At4g36195 Prolyl carboxypeptidase like protein, Arabidopsis thaliana

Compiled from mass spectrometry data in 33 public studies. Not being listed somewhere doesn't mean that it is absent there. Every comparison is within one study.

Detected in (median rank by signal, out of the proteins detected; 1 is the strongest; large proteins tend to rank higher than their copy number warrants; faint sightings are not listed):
  seed; no. 140 of 4600 (2 studies)
  dry seed; no. 240 of 2800 (1 study)
  leaf epidermis (Arabidopsis thaliana with Fusarium graminearum); no. 580 of 3600 (1 study)
  leaf epidermis; no. 610 of 3700 (1 study)
  root; no. 1100 of 6600 (3 studies, 960 to 1300)
  whole plant; no. 1300 of 4800 (4 studies, 700 to 2900)
  seedling; no. 1400 of 3800 (9 studies, middle half 1200 to 2200)
  shoot; no. 1600 of 5000 (2 studies, 1400 to 1900)
  leaf; no. 1200 of 2800 (9 studies, middle half 1000 to 1300)
  mature pollen; no. 1500 of 3700 (1 study)
  seedling (Arabidopsis thaliana with Actinacidiphila bryophytorum); no. 1300 of 2400 (1 study)
  seedling (Arabidopsis thaliana with Actinacidiphila cocklensis); no. 1400 of 2400 (1 study)
  rosette; no. 1600 of 2500 (1 study)

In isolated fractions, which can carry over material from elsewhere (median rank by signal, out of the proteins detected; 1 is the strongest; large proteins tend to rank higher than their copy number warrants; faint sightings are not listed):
  leaf, apoplastic fluid; no. 240 of 1300 (1 study)
  seed, monosomes; no. 570 of 6300 (1 study)
  hypocotyl, cytosol; no. 390 of 2900 (1 study)
  leaf apoplast, apoplastic fluid; no. 300 of 1800 (1 study)
  leaf apoplast, apoplastic fluid (Arabidopsis thaliana with Albugo laibachii); no. 340 of 2000 (1 study)
  seed, polysomes; no. 610 of 5300 (1 study)
  leaf apoplast, apoplastic fluid (Arabidopsis thaliana with Albugo candida); no. 440 of 2000 (1 study)

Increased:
  simultaneous copper and iron deficiency vs control [rosette leaves of hydroponically grown Arabidopsis thaliana Col-0 plants]: 1.8× (n=4)
  Cvi-0 vs Col-0, imbibed seeds, monosomal fraction [seeds of Arabidopsis thaliana accession Cvi-0 vs seeds of Arabidopsis thaliana accession Col-0]: 4.1× (n=3)
  Cvi-0 vs Col-0, imbibed seeds, polysomal fraction [seeds of Arabidopsis thaliana accession Cvi-0 vs seeds of Arabidopsis thaliana accession Col-0]: 2.2× (n=3)
  150 mM NaCl for 2 days vs untreated, in Col-0 [seedlings of Arabidopsis thaliana Col-0]: 1.9× (n=3)
  carbon starvation vs control with carbon [Arabidopsis thaliana Col-0 plants]: 2.5× (n=4)
  nitrogen starvation vs control with nitrogen [Arabidopsis thaliana Col-0 plants]: 1.5× (n=4)
  carbon starvation vs control with carbon, in atg5 knockout [Arabidopsis thaliana plants]: 1.7× (n=4)
  carbon starvation vs control with carbon, in atg7 knockout [Arabidopsis thaliana plants]: 1.5× (n=4)
  carbon starvation vs control with carbon, in atg8 nine-gene mutant [Arabidopsis thaliana plants]: 1.7× (n=4)

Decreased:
  48 h vs 26 h after imbibition [seeds of Arabidopsis thaliana Col-0]: 2.4× (n=3)
  72 h vs 48 h after imbibition [seeds of Arabidopsis thaliana Col-0]: 1.8× (n=3)
  imbibed (48 h) vs freshly harvested seeds, polysomal fraction [seeds of Arabidopsis thaliana accession Col-0]: 2.9× (n=3)
  heterozygous uS10c deletion vs wild type [3-day-old Arabidopsis thaliana seedlings]: 1.9× (n=3)